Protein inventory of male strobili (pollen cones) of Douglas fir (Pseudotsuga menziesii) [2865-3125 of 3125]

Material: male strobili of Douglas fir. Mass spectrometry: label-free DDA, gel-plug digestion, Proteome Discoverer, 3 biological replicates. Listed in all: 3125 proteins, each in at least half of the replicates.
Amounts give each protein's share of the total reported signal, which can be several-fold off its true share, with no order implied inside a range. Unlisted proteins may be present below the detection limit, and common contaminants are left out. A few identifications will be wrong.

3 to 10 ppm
Id	Description
KRHB1_HUMAN	
PSME_00000426-RA	ribosome biogenesis protein NSA1
PSME_00000472-RA	3-ketoacyl-acyl carrier protein synthase I
PSME_00000497-RA	peptidyl-prolyl cis-trans isomerase CYP38, chloroplastic
PSME_00000558-RA	protein arginine N-methyltransferase 1.5
PSME_00000658-RA	probable xyloglucan endotransglucosylase/hydrolase protein 8
PSME_00000674-RA	beta-galactosidase 8
PSME_00000872-RA	mitochondrial fission 1 protein A
PSME_00000912-RA	2-oxoisovalerate dehydrogenase subunit beta 1, mitochondrial isoform X1
PSME_00000943-RA	probable eukaryotic translation initiation factor 5-1
PSME_00000960-RA	expansin-A1
PSME_00001062-RA	aspartate carbamoyltransferase, chloroplastic
PSME_00001221-RA	alcohol dehydrogenase-like 4-like
PSME_00001240-RA	myosin-9
PSME_00001260-RA	40S ribosomal protein S15a-like isoform X2
PSME_00001372-RA	heterogeneous nuclear ribonucleoprotein 1-like
PSME_00001519-RA	beta-glucosidase 24-like
PSME_00001581-RA	V-type proton ATPase subunit H
PSME_00002098-RA	DNA (cytosine-5)-methyltransferase 1-like isoform X1
PSME_00002125-RA	187-kDa microtubule-associated protein AIR9 isoform X1
PSME_00002287-RA	glucose-1-phosphate adenylyltransferase large subunit 1
PSME_00002343-RA	glycogen phosphorylase 1-like
PSME_00002354-RA	ubiquitin carboxyl-terminal hydrolase 12 isoform X2
PSME_00002373-RA	transcription elongation factor A protein 1-like
PSME_00002379-RA	protein PAT1 homolog 1-like isoform X1
PSME_00002523-RA	V-type proton ATPase subunit a3
PSME_00002590-RA	4-hydroxy-tetrahydrodipicolinate synthase, chloroplastic-like
PSME_00002594-RA	3-methyl-2-oxobutanoate hydroxymethyltransferase 1, mitochondrial-like
PSME_00002595-RA	3-methyl-2-oxobutanoate hydroxymethyltransferase 1, mitochondrial-like
PSME_00002662-RA	60S ribosomal export protein NMD3
PSME_00002755-RA	ras-related protein RABA5a-like
PSME_00002845-RA	protein SRG1
PSME_00002972-RA	plasma membrane-associated cation-binding protein 1
PSME_00003012-RA	ABC transporter C family member 2
PSME_00003063-RA	transcription elongation factor SPT6
PSME_00003126-RA	UDP-glucose:glycoprotein glucosyltransferase-like
PSME_00003315-RA	proline-rich receptor-like protein kinase PERK1
PSME_00003364-RA	enhancer of mRNA-decapping protein 4
PSME_00003390-RA	catalase isozyme 1-like
PSME_00003878-RA	sucrose synthase 3-like
PSME_00004321-RA	probable phenylalanine--tRNA ligase beta subunit
PSME_00004761-RA	salicylate carboxymethyltransferase
PSME_00004842-RA	Haloacid dehalogenase-like hydrolase superfamily protein isoform 1
PSME_00004962-RA	anthocyanidin reductase
PSME_00005174-RA	phosphoenolpyruvate carboxykinase
PSME_00005179-RA	beta-glucosidase 44-like
PSME_00005378-RA	vacuolar protein sorting-associated protein 35B
PSME_00005403-RA	
PSME_00005904-RA	GRF1-interacting factor 1-like isoform X1
PSME_00006290-RA	Serine/threonine-protein kinase
PSME_00006448-RA	suppressor of mec-8 and unc-52 protein homolog 1-like
PSME_00006462-RA	nucleolar and coiled-body phosphoprotein 1-like
PSME_00006707-RA	AP-2 complex subunit mu
PSME_00006772-RA	ATP synthase delta chain, chloroplastic
PSME_00006859-RA	ubiquitin carboxyl-terminal hydrolase 13 isoform X1
PSME_00006885-RA	bifunctional dihydroflavonol 4-reductase/flavanone 4-reductase
PSME_00006921-RA	N-alpha-acetyltransferase 16, NatA auxiliary subunit-like
PSME_00006949-RA	translational activator GCN1-like isoform X1
PSME_00007060-RA	
PSME_00007276-RA	polyribonucleotide nucleotidyltransferase 2, mitochondrial
PSME_00007503-RA	ADP-glucose pyrophosphorylase family protein
PSME_00007504-RA	histidinol dehydrogenase, chloroplastic isoform X1
PSME_00007699-RA	peroxidase 16-like
PSME_00007768-RA	Alpha/beta-Hydrolases superfamily protein
PSME_00008030-RA	17.1 kDa class II heat shock protein-like
PSME_00008088-RA	LOW QUALITY PROTEIN: probable alanine--tRNA ligase, chloroplastic
PSME_00008877-RA	(RS)-norcoclaurine 6-O-methyltransferase
PSME_00008912-RA	nicotinamidase 2
PSME_00009029-RA	kinesin-like protein KCA2 isoform X1
PSME_00009133-RA	ATP-dependent DNA helicase 2 subunit KU80
PSME_00009293-RA	histone H1 linker
PSME_00009817-RA	replication factor C subunit 2
PSME_00010100-RA	probable receptor-like protein kinase At1g30570 isoform X1
PSME_00010161-RA	kinesin-1
PSME_00010361-RA	alpha-glucan water dikinase, chloroplastic-like
PSME_00010578-RA	clustered mitochondria protein homolog isoform X1
PSME_00011211-RA	eukaryotic translation initiation factor 3 subunit E-like
PSME_00011213-RA	probable beta-D-xylosidase 2
PSME_00011285-RA	LOW QUALITY PROTEIN: elongation factor Tu GTP-binding domain-containing protein 1
PSME_00011543-RA	uninformative
PSME_00011847-RA	Threonine aldolase 1 isoform 5
PSME_00012694-RA	bifunctional glutamate/proline--tRNA ligase-like isoform X2
PSME_00012876-RA	hsp70 nucleotide exchange factor FES1 isoform X1
PSME_00013813-RA	DNA-directed RNA polymerase V subunit 1
PSME_00013986-RA	isoprene synthase, chloroplastic-like isoform X1
PSME_00015253-RA	26S proteasome non-ATPase regulatory subunit 13 homolog B
PSME_00015334-RA	probable mannitol dehydrogenase isoform X2
PSME_00015864-RA	YTH domain-containing family protein 1 isoform X1
PSME_00015903-RA	eukaryotic translation initiation factor 4G
PSME_00016192-RA	DNA-damage-repair/toleration protein DRT111, chloroplastic
PSME_00016514-RA	DNA replication licensing factor MCM5
PSME_00016833-RA	probable nucleoredoxin 2 isoform X1
PSME_00017025-RA	Non-specific phospholipase C6
PSME_00017532-RA	actin-related protein 5
PSME_00017619-RA	caffeic acid 3-O-methyltransferase-like
PSME_00017953-RA	probable linoleate 9S-lipoxygenase 5 isoform X1
PSME_00018097-RA	ankyrin repeat domain-containing protein 2
PSME_00018133-RA	phosphatidate phosphatase LPIN2-like
PSME_00018260-RA	remodeling and spacing factor 1 isoform X1
PSME_00018649-RA	cinnamoyl-CoA reductase family protein
PSME_00018905-RA	jasmonate O-methyltransferase-like
PSME_00019171-RA	purple acid phosphatase 3-like isoform X1
PSME_00019428-RA	probable nucleolar protein 5-2
PSME_00019788-RA	expansin-B16-like
PSME_00019890-RA	alcohol dehydrogenase, putative
PSME_00020186-RA	photosystem I P700 chlorophyll A apoprotein A2
PSME_00020679-RA	glutamate--tRNA ligase, cytoplasmic
PSME_00020959-RA	nucleolar protein 16
PSME_00021195-RA	E3 ubiquitin-protein ligase UPL4
PSME_00021405-RA	uridylyltransferase-related family protein
PSME_00021849-RA	glycine-rich protein DOT1
PSME_00022106-RA	translationally-controlled tumor protein homolog
PSME_00022143-RA	nucleotide binding protein, putative
PSME_00022970-RA	superkiller viralicidic activity 2-like 2
PSME_00023166-RA	branchpoint-bridging protein-like
PSME_00023244-RA	short-chain dehydrogenase reductase 2a-like
PSME_00023872-RA	sucrose synthase 2
PSME_00024021-RA	eukaryotic translation initiation factor 3 subunit L-like
PSME_00024118-RA	Rubredoxin family protein
PSME_00024375-RA	probable glutamate carboxypeptidase 2
PSME_00024386-RA	E3 ubiquitin-protein ligase ORTHRUS 2 isoform X1
PSME_00025038-RA	abietadienol/abietadienal oxidase-like
PSME_00025552-RA	terpene synthase 10-like
PSME_00026026-RA	glutathione S-transferase U17-like isoform X2
PSME_00026748-RA	Multimeric translocon complex in the outer envelope membrane 132
PSME_00026856-RA	prostaglandin E synthase 2
PSME_00026859-RA	germin-like protein 5
PSME_00026913-RA	Cultured cell, putative isoform 1
PSME_00027325-RA	alanine--tRNA ligase-like
PSME_00027373-RA	subtilisin-like protease SDD1-like
PSME_00028415-RA	translational activator GCN1
PSME_00028627-RA	probable xyloglucan endotransglucosylase/hydrolase protein B
PSME_00028776-RA	
PSME_00028821-RA	replication protein A 70 kDa DNA-binding subunit B-like
PSME_00029074-RA	probable linoleate 9S-lipoxygenase 5 isoform X1
PSME_00029376-RA	lipoxygenase 6, chloroplastic
PSME_00029766-RA	GHMP kinase-related family protein
PSME_00029838-RA	DEAD-box ATP-dependent RNA helicase 8
PSME_00030103-RA	naringenin,2-oxoglutarate 3-dioxygenase-like
PSME_00030267-RA	ribose-phosphate pyrophosphokinase 1
PSME_00030854-RA	(-)-camphene/tricyclene synthase, chloroplastic-like isoform X2
PSME_00030932-RA	probable serine/threonine-protein kinase At5g41260
PSME_00031065-RA	UDP-glycosyltransferase 74F1-like
PSME_00031543-RA	40S ribosomal protein S2-2-like
PSME_00032161-RA	rab proteins geranylgeranyltransferase component A 1 isoform X2
PSME_00032646-RA	serine/threonine-protein kinase 24 isoform X2
PSME_00032680-RA	late embryogenesis abundant protein D-34-like
PSME_00032826-RA	nitrilase/nitrile hydratase NIT4A-like protein
PSME_00032877-RA	probable aldo-keto reductase 1 isoform X2
PSME_00033377-RA	tubulin-folding cofactor E
PSME_00033517-RA	probable carotenoid cleavage dioxygenase 4, chloroplastic
PSME_00034306-RA	yth domain-containing protein, putative
PSME_00034362-RA	probable histone H2A.5
PSME_00034625-RA	protein-tyrosine-phosphatase IBR5
PSME_00034692-RA	DEAD-box ATP-dependent RNA helicase 37-like
PSME_00035247-RA	mannose-6-phosphate isomerase 1-like
PSME_00035266-RA	7-deoxyloganetin glucosyltransferase
PSME_00035579-RA	probable linoleate 9S-lipoxygenase 5
PSME_00036010-RA	heme-binding-like protein At3g10130, chloroplastic
PSME_00036238-RA	aspartic proteinase nepenthesin-2-like
PSME_00036887-RA	ATP synthase CF1 beta chain (chloroplast)
PSME_00036920-RA	nucleolar protein 56-like
PSME_00037400-RA	adenylosuccinate lyase-like
PSME_00037658-RA	50S ribosomal protein HLP, mitochondrial
PSME_00037845-RA	leucoanthocyanidin dioxygenase
PSME_00038130-RA	mitochondrial carnitine/acylcarnitine carrier-like protein
PSME_00038471-RA	Signal recognition particle 54 kDa protein
PSME_00038945-RA	UPF0603 protein At1g54780, chloroplastic
PSME_00039228-RA	probable receptor protein kinase TMK1
PSME_00040095-RA	long-chain-alcohol oxidase FAO4A-like
PSME_00040188-RA	mitochondrial phosphate carrier protein 3, mitochondrial
PSME_00040484-RA	nucleolar protein 56-like
PSME_00040603-RA	short-chain dehydrogenase reductase 2a-like
PSME_00040732-RA	probable phospholipid hydroperoxide glutathione peroxidase
PSME_00041217-RA	pumilio homolog 2-like
PSME_00041329-RA	oxidoreductase
PSME_00041418-RA	not_annotated
PSME_00042086-RA	proton pump-interactor 1
PSME_00042511-RA	Thioredoxin
PSME_00042516-RA	uninformative
PSME_00042678-RA	dehydration-responsive protein RD22-like
PSME_00042705-RA	Flavonol synthase
PSME_00042707-RA	gibberellic acid methyltransferase 2
PSME_00043118-RA	not_annotated
PSME_00043872-RA	LOW QUALITY PROTEIN: phospholipase A1-IIdelta
PSME_00043925-RA	zeatin O-glucosyltransferase
PSME_00043968-RA	pectinesterase
PSME_00044715-RA	isoflavone reductase-like protein
PSME_00044862-RA	phosphoenolpyruvate carboxylase 4-like
PSME_00044892-RA	splicing factor 3B subunit 3
PSME_00045239-RA	pathogen-related protein
PSME_00045480-RA	mannose-1-phosphate guanylyltransferase 1-like isoform X1
PSME_00045496-RA	3-oxo-Delta(4,5)-steroid 5-beta-reductase
PSME_00045546-RA	fad oxidoreductase, putative
PSME_00045631-RA	NAD(P)-binding Rossmann-fold superfamily protein
PSME_00045694-RA	caffeoylshikimate esterase
PSME_00045839-RA	protein YLS2-like
PSME_00046089-RA	UDP-glycosyltransferase 73C3-like
PSME_00046314-RA	50S ribosomal protein L18, chloroplast precursor, putative
PSME_00046694-RA	Rubredoxin-like superfamily protein
PSME_00047311-RA	GDSL esterase/lipase At1g28570-like isoform X3
PSME_00047572-RA	caleosin isoform X1
PSME_00047600-RA	glucan endo-1,3-beta-glucosidase 3 isoform X2
PSME_00047618-RA	patellin-6
PSME_00048026-RA	protease Do-like 1, chloroplastic isoform X1
PSME_00048085-RA	acetylglutamate kinase, chloroplastic isoform X3
PSME_00048112-RA	thylakoid lumenal 15 kDa protein 1, chloroplastic
PSME_00048638-RA	peroxidase 5-like
PSME_00049448-RA	protein EXORDIUM-like 2
PSME_00049884-RA	protein SRG1
PSME_00050349-RA	Chain A family protein
PSME_00050387-RA	60S acidic ribosomal protein P2A-like
PSME_00051817-RA	expansin-A11-like
PSME_00053539-RA	17.6 kDa class I heat shock protein 2-like
PSME_00054191-RA	polygalacturonase-1 non-catalytic subunit beta-like
PSME_00054597-RA	early nodulin-like protein 1
PSME_00054700-RA	UDP-glycosyltransferase 85A2-like
PSME_00054702-RA	benzyl alcohol O-benzoyltransferase-like
PSME_00054889-RA	alcohol dehydrogenase
PSME_00054944-RA	UDP-glycosyltransferase 74E1
PSME_00055005-RA	DNA-directed RNA polymerases IV and V subunit 2
PSME_00055208-RA	not_annotated
PSME_00055364-RA	DUF1262 family protein
PSME_00055465-RA	dihydropyrimidinase
PSME_00055484-RA	cytochrome P450 76C1
PSME_00056576-RA	hydroquinone glucosyltransferase-like

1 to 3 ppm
Gene or accession	Protein name
PSME_00001319-RA	Raffinose synthase family protein isoform 3
PSME_00001699-RA	probable acyl-activating enzyme 1, peroxisomal
PSME_00002652-RA	probable inositol oxygenase
PSME_00003233-RA	pheophytinase, chloroplastic
PSME_00006308-RA	nuclear cap-binding protein subunit 1
PSME_00007346-RA	DNA-directed RNA polymerase II subunit RPB2
PSME_00009289-RA	protochlorophyllide reductase
PSME_00010664-RA	polypyrimidine tract-binding protein homolog 1-like isoform X1
PSME_00010666-RA	Nuclear transport factor 2 family protein, putative
PSME_00011666-RA	Senescence/dehydration-associated protein-related isoform 3
PSME_00014615-RA	zinc finger protein, putative
PSME_00018462-RA	NtPRp27-like protein precursor
PSME_00019467-RA	splicing factor U2af large subunit B-like isoform X2
PSME_00019799-RA	cyclin-dependent kinase C-2-like
PSME_00019943-RA	zeaxanthin epoxidase, chloroplastic
PSME_00021154-RA	E3 ubiquitin-protein ligase KEG-like isoform X2
PSME_00026618-RA	6,7-dimethyl-8-ribityllumazine synthase
PSME_00029857-RA	acid phosphatase 1-like
PSME_00030246-RA	intron-binding protein aquarius isoform X1
PSME_00033200-RA	peroxidase 12-like
PSME_00034134-RA	replication factor C subunit 2 isoform X2
PSME_00034908-RA	probable methyltransferase PMT26
PSME_00040173-RA	bifunctional epoxide hydrolase 2-like
PSME_00047769-RA	glyoxylate/succinic semialdehyde reductase 1
PSME_00047961-RA	cationic peroxidase 1-like
PSME_00048726-RA	ABC transporter F family member 5
PSME_00049875-RA	glucan endo-1,3-beta-glucosidase 13 isoform X1
PSME_00051095-RA	UDP-glucosyl transferase 73C3
PSME_00052158-RA	glutathione S-transferase U17-like
PSME_00052271-RA	7-deoxyloganetin glucosyltransferase-like
PSME_00054408-RA	DNA-directed RNA polymerases IV and V subunit 2-like
PSME_00056615-RA	arogenate dehydratase/prephenate dehydratase 6, chloroplastic-like

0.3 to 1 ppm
Gene or accession	Protein
PSME_00008938-RA	dnaJ protein ERDJ2A
PSME_00019862-RA	vesicle-associated protein 4-1
PSME_00040254-RA	1-aminocyclopropane-1-carboxylate oxidase